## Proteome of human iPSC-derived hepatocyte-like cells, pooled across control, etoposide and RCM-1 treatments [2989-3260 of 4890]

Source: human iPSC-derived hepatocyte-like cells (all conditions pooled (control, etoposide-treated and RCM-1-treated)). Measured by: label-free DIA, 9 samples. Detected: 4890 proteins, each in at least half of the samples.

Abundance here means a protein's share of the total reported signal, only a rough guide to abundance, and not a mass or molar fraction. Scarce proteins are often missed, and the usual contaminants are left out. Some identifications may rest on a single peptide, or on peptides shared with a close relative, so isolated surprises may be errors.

| Symbol | Description | Amount (ppm) | Seen in |
| --- | --- | --- | --- |
| IFITM1 | Interferon-induced transmembrane protein 1 | 20 | 9/9 |
| MYEF2 | Myelin expression factor 2 | 20 | 9/9 |
| POLR2C | DNA-directed RNA polymerase II subunit RPB3 | 20 | 9/9 |
| VPS26C | Vacuolar protein sorting-associated protein 26C | 20 | 9/9 |
| AAAS | Aladin | 20 | 9/9 |
| SLC29A1 | Equilibrative nucleoside transporter 1 | 20 | 7/9 |
| NEK7 | Serine/threonine-protein kinase Nek7 | 20 | 8/9 |
| WASHC3 | WASH complex subunit 3 | 20 | 9/9 |
| CHAMP1 | Chromosome alignment-maintaining phosphoprotein 1 | 20 | 9/9 |
| SLC35C1 | GDP-fucose transporter 1 | 20 | 7/9 |
| SMARCA5 | SWI/SNF-related matrix-associated actin-dependent regulator of chromatin subfamily A member 5 | 20 | 9/9 |
| TOR1B | Torsin-1B | 20 | 9/9 |
| SCYL2 | SCY1-like protein 2 | 20 | 9/9 |
| GRIPAP1 | GRIP1-associated protein 1 | 20 | 8/9 |
| FBP1 | Fructose-1,6-bisphosphatase 1 | 20 | 6/9 |
| MTHFS | 5-formyltetrahydrofolate cyclo-ligase | 20 | 9/9 |
| CCS | Copper chaperone for superoxide dismutase | 20 | 9/9 |
| RAB4B | Ras-related protein Rab-4B | 20 | 9/9 |
| ANTXR2 | Anthrax toxin receptor 2 | 20 | 9/9 |
| DPAGT1 | UDP-N-acetylglucosamine--dolichyl-phosphate N-acetylglucosaminephosphotransferase | 20 | 9/9 |
| PKN2 | Serine/threonine-protein kinase N2 | 20 | 9/9 |
| CPE | Carboxypeptidase E | 20 | 9/9 |
| ASCC2 | Activating signal cointegrator 1 complex subunit 2 | 20 | 9/9 |
| MRPL55 | Large ribosomal subunit protein mL55 | 20 | 8/9 |
| GLUD2 | Glutamate dehydrogenase 2, mitochondrial | 20 | 9/9 |
| TMEM126A | Transmembrane protein 126A | 20 | 9/9 |
| MLF2 | Myeloid leukemia factor 2 | 20 | 9/9 |
| GOLGA7 | Golgin subfamily A member 7 | 20 | 9/9 |
| GLT8D1 | Glycosyltransferase 8 domain-containing protein 1 | 20 | 9/9 |
| ELOVL1 | Very long chain fatty acid elongase 1 | 20 | 9/9 |
| SYNGR1 | Synaptogyrin-1 | 20 | 8/9 |
| CYP2S1 | Cytochrome P450 2S1 | 20 | 9/9 |
| LMF1 | Lipase maturation factor 1 | 20 | 9/9 |
| ATG5 | Autophagy protein 5 | 20 | 9/9 |
| TBCD | Tubulin-specific chaperone D | 20 | 9/9 |
| PLCG1 | 1-phosphatidylinositol 4,5-bisphosphate phosphodiesterase gamma-1 | 20 | 9/9 |
| BCAS2 | Pre-mRNA-splicing factor SPF27 | 20 | 8/9 |
| DHDH | Trans-1,2-dihydrobenzene-1,2-diol dehydrogenase | 20 | 7/9 |
| TIMM23 | Mitochondrial import inner membrane translocase subunit Tim23 | 20 | 8/9 |
| SUN1 | SUN domain-containing protein 1 | 20 | 9/9 |
| FHL2 | Four and a half LIM domains protein 2 | 20 | 9/9 |
| BCKDK | Branched-chain alpha-ketoacid dehydrogenase kinase | 20 | 9/9 |
| EFR3A | Protein EFR3 homolog A | 20 | 9/9 |
| GOSR1 | Golgi SNAP receptor complex member 1 | 20 | 9/9 |
| UTP15 | U3 small nucleolar RNA-associated protein 15 homolog | 20 | 9/9 |
| PARP9 | Protein mono-ADP-ribosyltransferase PARP9 | 20 | 9/9 |
| SERPINF1 | Pigment epithelium-derived factor | 19 | 8/9 |
| FOXE1 | Forkhead box protein E1 | 19 | 9/9 |
| NQO2 | Ribosyldihydronicotinamide dehydrogenase [quinone] | 19 | 9/9 |
| SLC12A9 | Solute carrier family 12 member 9 | 19 | 9/9 |
| PITPNM2 | Membrane-associated phosphatidylinositol transfer protein 2 | 19 | 5/9 |
| RRP15 | RRP15-like protein | 19 | 8/9 |
| EIF2B4 | Translation initiation factor eIF2B subunit delta | 19 | 9/9 |
| NAPRT | Nicotinate phosphoribosyltransferase | 19 | 9/9 |
| CIAO2A | Cytosolic iron-sulfur assembly component 2A | 19 | 8/9 |
| KIDINS220 | Kinase D-interacting substrate of 220 kDa | 19 | 9/9 |
| PPIL1 | Peptidyl-prolyl cis-trans isomerase-like 1 | 19 | 9/9 |
| NAALAD2 | N-acetylated-alpha-linked acidic dipeptidase 2 | 19 | 9/9 |
| BMP1 | Bone morphogenetic protein 1 | 19 | 9/9 |
| GOLIM4 | Golgi integral membrane protein 4 | 19 | 9/9 |
| TLX2 | T-cell leukemia homeobox protein 2 | 19 | 7/9 |
| OR8B3/OR8B2 | Olfactory receptor 8B3 | 19 | 6/9 |
| EPS15L1 | Epidermal growth factor receptor substrate 15-like 1 | 19 | 9/9 |
| SEC23B | Protein transport protein Sec23B | 19 | 9/9 |
| TFB1M | Dimethyladenosine transferase 1, mitochondrial | 19 | 9/9 |
| EIF2B3 | Translation initiation factor eIF2B subunit gamma | 19 | 9/9 |
| MCOLN1 | Mucolipin-1 | 19 | 8/9 |
| HDAC6 | Protein deacetylase HDAC6 | 19 | 9/9 |
| SYAP1 | Synapse-associated protein 1 | 19 | 9/9 |
| DEPTOR | DEP domain-containing mTOR-interacting protein | 19 | 7/9 |
| CAMK2G | Calcium/calmodulin-dependent protein kinase type II subunit gamma | 19 | 9/9 |
| MATN2 | Matrilin-2 | 19 | 9/9 |
| MTOR | Serine/threonine-protein kinase mTOR | 19 | 9/9 |
| NBAS | NBAS subunit of NRZ tethering complex | 19 | 9/9 |
| THBD | Thrombomodulin | 19 | 9/9 |
| GPR107 | Protein GPR107 | 19 | 9/9 |
| DYNLT1 | Dynein light chain Tctex-type 1 | 19 | 9/9 |
| CCDC90B | Coiled-coil domain-containing protein 90B, mitochondrial | 19 | 9/9 |
| MECP2 | Methyl-CpG-binding protein 2 | 19 | 9/9 |
| SRCAP | Helicase SRCAP | 19 | 9/9 |
| TXNRD2 | Thioredoxin reductase 2, mitochondrial | 19 | 7/9 |
| S100A3 | Protein S100-A3 | 19 | 6/9 |
| DDX39A | ATP-dependent RNA helicase DDX39A | 19 | 8/9 |
| SLC29A3 | Equilibrative nucleoside transporter 3 | 19 | 9/9 |
| CUL4B | Cullin-4B | 19 | 9/9 |
| SLC7A8 | Large neutral amino acids transporter small subunit 2 | 19 | 9/9 |
| ATXN10 | Ataxin-10 | 19 | 9/9 |
| HSD17B8 | (3R)-3-hydroxyacyl-CoA dehydrogenase | 19 | 9/9 |
| TUBG1 | Tubulin gamma-1 chain | 19 | 9/9 |
| THOP1 | Thimet oligopeptidase | 19 | 9/9 |
| AATF | Protein AATF | 19 | 8/9 |
| ATG3 | Ubiquitin-like-conjugating enzyme ATG3 | 19 | 9/9 |
| HS1BP3 | HCLS1-binding protein 3 | 19 | 9/9 |
| EIF2B2 | Translation initiation factor eIF2B subunit beta | 19 | 9/9 |
| RWDD1 | RWD domain-containing protein 1 | 19 | 9/9 |
| FADD | FAS-associated death domain protein | 19 | 9/9 |
| VAV2 | Guanine nucleotide exchange factor VAV2 | 19 | 9/9 |
| PRELP | Prolargin | 19 | 9/9 |
| LRCH3 | DISP complex protein LRCH3 | 19 | 9/9 |
| DUSP23 | Dual specificity protein phosphatase 23 | 19 | 9/9 |
| ERLEC1 | Endoplasmic reticulum lectin 1 | 19 | 9/9 |
| TBC1D10A | TBC1 domain family member 10A | 19 | 9/9 |
| FNTB | Protein farnesyltransferase subunit beta | 19 | 7/9 |
| TRIM33 | E3 ubiquitin-protein ligase TRIM33 | 19 | 9/9 |
| PI4KA | Phosphatidylinositol 4-kinase alpha | 19 | 9/9 |
| BET1L | BET1-like protein | 19 | 6/9 |
| TINAGL1 | Tubulointerstitial nephritis antigen-like | 19 | 9/9 |
| ANKS1A | Ankyrin repeat and SAM domain-containing protein 1A | 19 | 9/9 |
| HYPK | Huntingtin-interacting protein K | 18 | 9/9 |
| HSD3B1 | 3 beta-hydroxysteroid dehydrogenase/Delta 5-->4-isomerase type 1 | 18 | 9/9 |
| MLYCD | Malonyl-CoA decarboxylase, mitochondrial | 18 | 9/9 |
| FRYL | Protein furry homolog-like | 18 | 9/9 |
| RAC3 | Ras-related C3 botulinum toxin substrate 3 | 18 | 7/9 |
| FADS1 | Acyl-CoA (8-3)-desaturase | 18 | 9/9 |
| ACOX3 | Peroxisomal acyl-coenzyme A oxidase 3 | 18 | 9/9 |
| CBX5 | Chromobox protein homolog 5 | 18 | 9/9 |
| NUDT2 | Bis(5'-nucleosyl)-tetraphosphatase [asymmetrical] | 18 | 8/9 |
| B3GLCT | Beta-1,3-glucosyltransferase | 18 | 9/9 |
| LRP2 | Low-density lipoprotein receptor-related protein 2 | 18 | 9/9 |
| LAMC2 | Laminin subunit gamma-2 | 18 | 9/9 |
| THOC2 | THO complex subunit 2 | 18 | 9/9 |
| LDLR | Low-density lipoprotein receptor | 18 | 9/9 |
| NEXN | Nexilin | 18 | 9/9 |
| MRPL18 | Large ribosomal subunit protein uL18m | 18 | 9/9 |
| PELO | Protein pelota homolog | 18 | 9/9 |
| SF3B5 | Splicing factor 3B subunit 5 | 18 | 9/9 |
| CARS2 | Probable cysteine--tRNA ligase, mitochondrial | 18 | 9/9 |
| NLRP2 | NACHT, LRR and PYD domains-containing protein 2 | 18 | 9/9 |
| PRKAB2 | 5'-AMP-activated protein kinase subunit beta-2 | 18 | 8/9 |
| BPGM | Bisphosphoglycerate mutase | 18 | 8/9 |
| RTL8C | Retrotransposon Gag-like protein 8C | 18 | 9/9 |
| ARHGEF10 | Rho guanine nucleotide exchange factor 10 | 18 | 9/9 |
| PANK4 | 4'-phosphopantetheine phosphatase | 18 | 9/9 |
| ARHGEF18 | Rho guanine nucleotide exchange factor 18 | 18 | 9/9 |
| FTSJ3 | pre-rRNA 2'-O-ribose RNA methyltransferase FTSJ3 | 18 | 9/9 |
| VAC14 | Protein VAC14 homolog | 18 | 9/9 |
| TBC1D15 | TBC1 domain family member 15 | 18 | 9/9 |
| MRPS26 | Small ribosomal subunit protein mS26 | 18 | 9/9 |
| CRYM | Ketimine reductase mu-crystallin | 18 | 9/9 |
| XPNPEP3 | Xaa-Pro aminopeptidase 3 | 18 | 9/9 |
| CLCN5 | H(+)/Cl(-) exchange transporter 5 | 18 | 9/9 |
| C10orf143 | Uncharacterized protein C10orf143 | 18 | 7/9 |
| UAP1L1 | UDP-N-acetylhexosamine pyrophosphorylase-like protein 1 | 18 | 9/9 |
| COG2 | Conserved oligomeric Golgi complex subunit 2 | 18 | 9/9 |
| FN3KRP | Ketosamine-3-kinase | 18 | 9/9 |
| ARFGAP2 | ADP-ribosylation factor GTPase-activating protein 2 | 18 | 8/9 |
| PIP4K2A | Phosphatidylinositol 5-phosphate 4-kinase type-2 alpha | 18 | 7/9 |
| LRRC40 | Leucine-rich repeat-containing protein 40 | 18 | 8/9 |
| MACROD1 | ADP-ribose glycohydrolase MACROD1 | 18 | 8/9 |
| HDAC5 | Histone deacetylase 5 | 18 | 5/9 |
| THYN1 | Thymocyte nuclear protein 1 | 18 | 7/9 |
| WDR36 | WD repeat-containing protein 36 | 18 | 9/9 |
| TSPAN4 | Tetraspanin-4 | 18 | 9/9 |
| SRR | Serine racemase | 18 | 9/9 |
| TCAF1 | TRPM8 channel-associated factor 1 | 18 | 9/9 |
| SPRYD4 | SPRY domain-containing protein 4 | 18 | 9/9 |
| RFLNA | Refilin-A | 18 | 7/9 |
| GGT5 | Glutathione hydrolase 5 proenzyme | 18 | 9/9 |
| ERC1 | ELKS/Rab6-interacting/CAST family member 1 | 18 | 9/9 |
| MRPL43 | Large ribosomal subunit protein mL43 | 18 | 9/9 |
| MRPL22 | Large ribosomal subunit protein uL22m | 18 | 9/9 |
| ARFIP2 | Arfaptin-2 | 18 | 9/9 |
| FMR1NB | FMR1 neighbor protein | 18 | 6/9 |
| ZRANB2 | Zinc finger Ran-binding domain-containing protein 2 | 18 | 8/9 |
| B4GALT4 | Beta-1,4-galactosyltransferase 4 | 18 | 9/9 |
| USP10 | Ubiquitin carboxyl-terminal hydrolase 10 | 18 | 9/9 |
| PSMF1 | Proteasome inhibitor PI31 subunit | 18 | 9/9 |
| BCAP29 | B-cell receptor-associated protein 29 | 18 | 9/9 |
| CUX1 | Homeobox protein cut-like 1 | 18 | 9/9 |
| ARVCF | Splicing regulator ARVCF | 18 | 9/9 |
| GABARAPL2 | Gamma-aminobutyric acid receptor-associated protein-like 2 | 18 | 9/9 |
| MXRA7 | Matrix-remodeling-associated protein 7 | 18 | 9/9 |
| MRPS35 | Small ribosomal subunit protein mS35 | 18 | 9/9 |
| CRYL1 | Lambda-crystallin homolog | 17 | 6/9 |
| WASL | Actin nucleation-promoting factor WASL | 17 | 9/9 |
| SLC12A2 | Solute carrier family 12 member 2 | 17 | 9/9 |
| IFI16 | Gamma-interferon-inducible protein 16 | 17 | 9/9 |
| CDK6 | Cyclin-dependent kinase 6 | 17 | 9/9 |
| PFAS | Phosphoribosylformylglycinamidine synthase | 17 | 9/9 |
| TTC38 | Tetratricopeptide repeat protein 38 | 17 | 9/9 |
| RAB6C | Ras-related protein Rab-6C | 17 | 8/9 |
| RAB5B | Ras-related protein Rab-5B | 17 | 9/9 |
| CIB1 | Calcium and integrin-binding protein 1 | 17 | 9/9 |
| PDLIM4 | PDZ and LIM domain protein 4 | 17 | 9/9 |
| MT-ND5 | NADH-ubiquinone oxidoreductase chain 5 | 17 | 9/9 |
| UBE2M | NEDD8-conjugating enzyme Ubc12 | 17 | 9/9 |
| RBM12 | RNA-binding protein 12 | 17 | 9/9 |
| FMOD | Fibromodulin | 17 | 9/9 |
| ARHGEF7 | Rho guanine nucleotide exchange factor 7 | 17 | 9/9 |
| BAZ1B | Tyrosine-protein kinase BAZ1B | 17 | 9/9 |
| WNK1 | Serine/threonine-protein kinase WNK1 | 17 | 8/9 |
| STX18 | Syntaxin-18 | 17 | 9/9 |
| MICU2 | Calcium uptake protein 2, mitochondrial | 17 | 9/9 |
| ARAP1 | Arf-GAP with Rho-GAP domain, ANK repeat and PH domain-containing protein 1 | 17 | 9/9 |
| IK | Protein Red | 17 | 9/9 |
| PRPF4 | U4/U6 small nuclear ribonucleoprotein Prp4 | 17 | 9/9 |
| DHX36 | ATP-dependent DNA/RNA helicase DHX36 | 17 | 9/9 |
| SAMHD1 | Deoxynucleoside triphosphate triphosphohydrolase SAMHD1 | 17 | 9/9 |
| RPL22L1 | Ribosomal protein eL22-like | 17 | 9/9 |
| ORMDL2 | ORM1-like protein 2 | 17 | 6/9 |
| UROD | Uroporphyrinogen decarboxylase | 17 | 9/9 |
| FGD4 | FYVE, RhoGEF and PH domain-containing protein 4 | 17 | 9/9 |
| SLC27A4 | Long-chain fatty acid transport protein 4 | 17 | 9/9 |
| CNOT3 | CCR4-NOT transcription complex subunit 3 | 17 | 8/9 |
| CLCN7 | H(+)/Cl(-) exchange transporter 7 | 17 | 9/9 |
| DHRSX | Polyprenol dehydrogenase | 17 | 9/9 |
| CLASP1 | CLIP-associating protein 1 | 17 | 9/9 |
| CCN1 | CCN family member 1 | 17 | 5/9 |
| SSU72L1/SSU72L5/SSU72L4/… | RNA polymerase II subunit A C-terminal domain phosphatase SSU72 like protein 1 | 17 | 5/9 |
| DDX41 | Probable ATP-dependent RNA helicase DDX41 | 17 | 9/9 |
| UBE3A | Ubiquitin-protein ligase E3A | 17 | 9/9 |
| YBX3 | Y-box-binding protein 3 | 17 | 9/9 |
| ITSN1 | Intersectin-1 | 17 | 8/9 |
| RANBP3 | Ran-binding protein 3 | 17 | 9/9 |
| UBE2A | Ubiquitin-conjugating enzyme E2 A | 17 | 9/9 |
| ANXA8 | Annexin A8 | 17 | 7/9 |
| DDI2 | Protein DDI1 homolog 2 | 17 | 9/9 |
| RAD21 | Double-strand-break repair protein rad21 homolog | 17 | 9/9 |
| BAG5 | BAG family molecular chaperone regulator 5 | 17 | 9/9 |
| RTN2 | Reticulon-2 | 17 | 9/9 |
| TMLHE | Trimethyllysine dioxygenase, mitochondrial | 17 | 9/9 |
| NEFM | Neurofilament medium polypeptide | 17 | 7/9 |
| FHIP2A | FHF complex subunit HOOK interacting protein 2A | 17 | 9/9 |
| PTPN9 | Tyrosine-protein phosphatase non-receptor type 9 | 17 | 9/9 |
| BCL10 | B-cell lymphoma/leukemia 10 | 17 | 9/9 |
| PFDN6 | Prefoldin subunit 6 | 17 | 8/9 |
| LARP4 | La-related protein 4 | 17 | 9/9 |
| PRKCZ | Protein kinase C zeta type | 17 | 9/9 |
| IFNGR1 | Interferon gamma receptor 1 | 17 | 8/9 |
| ZDHHC20 | Palmitoyltransferase ZDHHC20 | 17 | 8/9 |
| JAK1 | Tyrosine-protein kinase JAK1 | 16 | 9/9 |
| CIAO1 | Probable cytosolic iron-sulfur protein assembly protein CIAO1 | 16 | 9/9 |
| PRPSAP2 | Phosphoribosyl pyrophosphate synthase-associated protein 2 | 16 | 9/9 |
| SMARCC2 | SWI/SNF complex subunit SMARCC2 | 16 | 9/9 |
| EDC3 | Enhancer of mRNA-decapping protein 3 | 16 | 9/9 |
| AKT2 | RAC-beta serine/threonine-protein kinase | 16 | 9/9 |
| NIP7 | 60S ribosome subunit biogenesis protein NIP7 homolog | 16 | 8/9 |
| SPTLC2 | Serine palmitoyltransferase 2 | 16 | 9/9 |
| PCCB | Propionyl-CoA carboxylase beta chain, mitochondrial | 16 | 9/9 |
| ATL2 | Atlastin-2 | 16 | 9/9 |
| DCUN1D3 | DCN1-like protein 3 | 16 | 9/9 |
| RHOT1 | Mitochondrial Rho GTPase 1 | 16 | 9/9 |
| SLC39A7 | Zinc transporter SLC39A7 | 16 | 9/9 |
| NUDCD3 | NudC domain-containing protein 3 | 16 | 9/9 |
| RHOT2 | Mitochondrial Rho GTPase 2 | 16 | 9/9 |
| SIRPB1 | Signal-regulatory protein beta-1 | 16 | 6/9 |
| RIPOR2 | Rho family-interacting cell polarization regulator 2 | 16 | 9/9 |
| POMGNT2 | Protein O-linked-mannose beta-1,4-N-acetylglucosaminyltransferase 2 | 16 | 9/9 |
| LDAH | Lipid droplet-associated hydrolase | 16 | 9/9 |
| WDR26 | WD repeat-containing protein 26 | 16 | 9/9 |
| PIK3CB | Phosphatidylinositol 4,5-bisphosphate 3-kinase catalytic subunit beta isoform | 16 | 9/9 |
| RRP1 | Ribosomal RNA processing protein 1 homolog A | 16 | 9/9 |
| RIPK1 | Receptor-interacting serine/threonine-protein kinase 1 | 16 | 8/9 |
| HPN | Serine protease hepsin | 16 | 9/9 |
| CFAP20 | Cilia- and flagella-associated protein 20 | 16 | 6/9 |
| SIGIRR | Single Ig IL-1-related receptor | 16 | 8/9 |
| NUP188 | Nucleoporin NUP188 | 16 | 9/9 |
| UBE2L6 | Ubiquitin/ISG15-conjugating enzyme E2 L6 | 16 | 9/9 |
| FAM234A | Protein FAM234A | 16 | 9/9 |
| BNIP2 | BCL2/adenovirus E1B 19 kDa protein-interacting protein 2 | 16 | 7/9 |
| HLA-B | HLA class I histocompatibility antigen, B alpha chain | 16 | 9/9 |
| PIN4 | Peptidyl-prolyl cis-trans isomerase NIMA-interacting 4 | 16 | 9/9 |
| EIF4G3 | Eukaryotic translation initiation factor 4 gamma 3 | 16 | 9/9 |
| TIA1 | Cytotoxic granule associated RNA binding protein TIA1 | 16 | 9/9 |
| GGCT | Gamma-glutamylcyclotransferase | 16 | 9/9 |
| MFF | Mitochondrial fission factor | 16 | 9/9 |
| SARM1 | NAD(+) hydrolase SARM1 | 16 | 9/9 |
| KIF21A | Kinesin-like protein KIF21A | 16 | 9/9 |
| NARS2 | Asparaginyl-tRNA synthetase | 16 | 9/9 |
| RTKN | Rhotekin | 16 | 8/9 |
| TPD52L1 | Tumor protein D53 | 16 | 7/9 |
| RFT1 | Man(5)GlcNAc(2)-PP-dolichol translocation protein RFT1 | 16 | 9/9 |